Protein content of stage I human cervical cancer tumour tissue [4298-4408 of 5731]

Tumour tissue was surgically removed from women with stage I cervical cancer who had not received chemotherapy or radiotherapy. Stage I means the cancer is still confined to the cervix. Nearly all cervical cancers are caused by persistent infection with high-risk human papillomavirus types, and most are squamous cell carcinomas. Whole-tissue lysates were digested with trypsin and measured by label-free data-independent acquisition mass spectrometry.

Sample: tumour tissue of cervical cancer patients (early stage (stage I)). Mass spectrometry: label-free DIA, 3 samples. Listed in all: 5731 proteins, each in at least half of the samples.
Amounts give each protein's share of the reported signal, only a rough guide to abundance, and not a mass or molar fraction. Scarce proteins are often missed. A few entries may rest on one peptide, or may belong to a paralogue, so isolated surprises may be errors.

4298. GINS4 – DNA replication complex GINS protein SLD5 [14 ppm]
4299. MRPL40 – Large ribosomal subunit protein mL40 [14 ppm]
4300. AUP1 – Lipid droplet-regulating VLDL assembly factor AUP1 [14 ppm]
4301. BLOC1S6 – Biogenesis of lysosome-related organelles complex 1 subunit 6 [14 ppm]
4302. EPB41 – Protein 4.1 [14 ppm]
4303. CEL – Bile salt-activated lipase [14 ppm]
4304. TSEN34 – tRNA-splicing endonuclease subunit Sen34 [14 ppm]
4305. MGP – Matrix Gla protein [14 ppm]
4306. MOB3A – MOB kinase activator 3A [14 ppm]
4307. HMOX1 – Heme oxygenase 1 [14 ppm]
4308. RBM26 – RNA-binding protein 26 [14 ppm]
4309. DPH5 – Diphthine methyl ester synthase [14 ppm]
4310. DOCK2 – Dedicator of cytokinesis protein 2 [14 ppm]
4311. SPIN1 – Spindlin-1 [14 ppm]
4312. IPO8 – Importin-8 [14 ppm]
4313. MGAT1 – Alpha-1,3-mannosyl-glycoprotein 2-beta-N-acetylglucosaminyltransferase [14 ppm]
4314. ECE1 – Endothelin-converting enzyme 1 [14 ppm]
4315. AP5Z1 – AP-5 complex subunit zeta-1 [14 ppm]
4316. GGA3 – ADP-ribosylation factor-binding protein GGA3 [14 ppm]
4317. NOL6 – Nucleolar protein 6 [14 ppm]
4318. GLMN – Glomulin [14 ppm]
4319. VTI1B – Vesicle transport through interaction with t-SNAREs homolog 1B [14 ppm]
4320. NLN – Neurolysin, mitochondrial [14 ppm]
4321. ALG6 – Dolichyl pyrophosphate Man9GlcNAc2 alpha-1,3-glucosyltransferase [14 ppm]
4322. GOLGA5 – Golgin subfamily A member 5 [14 ppm]
4323. NMRAL1 – NmrA-like family domain-containing protein 1 [14 ppm]
4324. NECTIN1 – Nectin-1 [14 ppm]
4325. DHTKD1 – 2-oxoadipate dehydrogenase complex component E1 [14 ppm]
4326. SLC35E1 – Solute carrier family 35 member E1 [14 ppm]
4327. PLRG1 – Pleiotropic regulator 1 [14 ppm]
4328. ARHGAP18 – Rho GTPase-activating protein 18 [14 ppm]
4329. GALNT7 – N-acetylgalactosaminyltransferase 7 [14 ppm]
4330. NPEPL1 – Probable aminopeptidase NPEPL1 [14 ppm]
4331. DMAC1 – Distal membrane-arm assembly complex protein 1 [14 ppm]
4332. CCDC124 – Coiled-coil domain-containing protein 124 [14 ppm]
4333. CDC73 – Parafibromin [14 ppm]
4334. AAR2 – Protein AAR2 homolog [14 ppm]
4335. PPM1B – Protein phosphatase 1B [14 ppm]
4336. RAB8B – Ras-related protein Rab-8B [13 ppm]
4337. TPX2 – Targeting protein for Xklp2 [13 ppm]
4338. CDC42EP1 – Cdc42 effector protein 1 [13 ppm]
4339. ACYP2 – Acylphosphatase-2 [13 ppm]
4340. PUS1 – Pseudouridylate synthase 1 homolog [13 ppm]
4341. C7 – Complement component C7 [13 ppm]
4342. WAS – Actin nucleation-promoting factor WAS [13 ppm]
4343. RETREG3 – Reticulophagy regulator 3 [13 ppm]
4344. MDC1 – Mediator of DNA damage checkpoint protein 1 [13 ppm]
4345. PKLR – Pyruvate kinase PKLR [13 ppm]
4346. DAG1 – Dystroglycan 1 [13 ppm]
4347. THUMPD3 – tRNA (guanine(6)-N(2))-methyltransferase THUMP3 [13 ppm]
4348. ZC3H13 – Zinc finger CCCH domain-containing protein 13 [13 ppm]
4349. SIRT2 – NAD-dependent protein deacetylase sirtuin-2 [13 ppm]
4350. TMEM41B – Transmembrane protein 41B [13 ppm]
4351. VAV1 – Proto-oncogene vav [13 ppm]
4352. MAP4K5 – Mitogen-activated protein kinase kinase kinase kinase 5 [13 ppm]
4353. MRPL9 – Large ribosomal subunit protein bL9m [13 ppm]
4354. PAIP2 – Polyadenylate-binding protein-interacting protein 2 [13 ppm]
4355. TACC1 – Transforming acidic coiled-coil-containing protein 1 [13 ppm]
4356. ESPN – Espin [13 ppm]
4357. DENND10 – DENN domain-containing protein 10 [13 ppm]
4358. GNG7 – Guanine nucleotide-binding protein G(I)/G(S)/G(O) subunit gamma-7 [13 ppm]
4359. MORC3 – MORC family CW-type zinc finger protein 3 [13 ppm]
4360. BNIP2 – BCL2/adenovirus E1B 19 kDa protein-interacting protein 2 [13 ppm]
4361. TBL3 – Transducin beta-like protein 3 [13 ppm]
4362. ORC2 – Origin recognition complex subunit 2 [13 ppm]
4363. TSC2 – Tuberin [13 ppm]
4364. WDR44 – WD repeat-containing protein 44 [13 ppm]
4365. DNAJB4 – DnaJ homolog subfamily B member 4 [13 ppm]
4366. TPBG – Trophoblast glycoprotein [13 ppm]
4367. ELP1 – Elongator complex protein 1 [13 ppm]
4368. VAMP5 – Vesicle-associated membrane protein 5 [13 ppm]
4369. UBL4A – Ubiquitin-like protein 4A [13 ppm]
4370. GADD45GIP1 – Large ribosomal subunit protein mL64 [13 ppm]
4371. ITPR1 – Inositol 1,4,5-trisphosphate-gated calcium channel ITPR1 [13 ppm]
4372. MRPS9 – Small ribosomal subunit protein uS9m [13 ppm]
4373. ENSG00000197102 [13 ppm]
4374. PDCL3 – Phosducin-like protein 3 [13 ppm]
4375. HOMER3 – Homer protein homolog 3 [13 ppm]
4376. MRPL11 – Large ribosomal subunit protein uL11m [13 ppm]
4377. NDUFAF2 – NADH dehydrogenase [ubiquinone] 1 alpha subcomplex assembly factor 2 [13 ppm]
4378. DERL2 – Derlin-2 [13 ppm]
4379. TOM1L2 – TOM1-like protein 2 [13 ppm]
4380. FBXO22 – F-box only protein 22 [13 ppm]
4381. DHRS3 – Short-chain dehydrogenase/reductase 3 [13 ppm]
4382. SSNA1 – Microtubule nucleation factor SSNA1 [13 ppm]
4383. DUSP12 – Dual specificity protein phosphatase 12 [13 ppm]
4384. MMGT1 – ER membrane protein complex subunit 5 [13 ppm]
4385. NFIB – Nuclear factor 1 B-type [13 ppm]
4386. FRMD8 – FERM domain-containing protein 8 [13 ppm]
4387. STARD10 – START domain-containing protein 10 [13 ppm]
4388. RAPH1 – Ras-associated and pleckstrin homology domains-containing protein 1 [13 ppm]
4389. ELOVL5 – Very long chain fatty acid elongase 5 [13 ppm]
4390. ENSG00000130402 [13 ppm]
4391. ARFGEF2 – Brefeldin A-inhibited guanine nucleotide-exchange protein 2 [13 ppm]
4392. TCEA3 – Transcription elongation factor A protein 3 [13 ppm]
4393. MIS12 – Protein MIS12 homolog [13 ppm]
4394. RHOT1 – Mitochondrial Rho GTPase 1 [13 ppm]
4395. ENSG00000127314 [13 ppm]
4396. MPP7 – MAGUK p55 subfamily member 7 [13 ppm]
4397. FUNDC1 – FUN14 domain-containing protein 1 [13 ppm]
4398. MTHFD1L – Monofunctional C1-tetrahydrofolate synthase, mitochondrial [13 ppm]
4399. GOLGA3 – Golgin subfamily A member 3 [13 ppm]
4400. DDX54 – ATP-dependent RNA helicase DDX54 [13 ppm]
4401. ABCB7 – Iron-sulfur clusters transporter ABCB7, mitochondrial [13 ppm]
4402. NOL11 – Nucleolar protein 11 [13 ppm]
4403. ATPAF1 – ATP synthase mitochondrial F1 complex assembly factor 1 [13 ppm]
4404. VPS51 – Vacuolar protein sorting-associated protein 51 homolog [13 ppm]
4405. UTP14A – U3 small nucleolar RNA-associated protein 14 homolog A [13 ppm]
4406. ANKRD13A – Ankyrin repeat domain-containing protein 13A [13 ppm]
4407. RNF40 – E3 ubiquitin-protein ligase BRE1B [13 ppm]
4408. ATL2 – Atlastin-2 [13 ppm]